## Pseudomonas aeruginosa PA14_00070 (D,D-heptose 1,7-bisphosphate phosphatase)

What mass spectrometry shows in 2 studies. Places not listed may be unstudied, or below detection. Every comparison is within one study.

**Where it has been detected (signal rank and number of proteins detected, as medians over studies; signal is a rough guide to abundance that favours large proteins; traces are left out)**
  pellicle biofilm	no. 1000 of 1800 (1 study)
  cultured cells	no. 1900 of 3300 (2 studies, 1300 to 2500)

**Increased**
  Pseudomonas aeruginosa UCBPP-PA14 cells in MOPS minimal medium; nutrient-replete growth vs 48 h nitrogen starvation: 1.7× (n=4)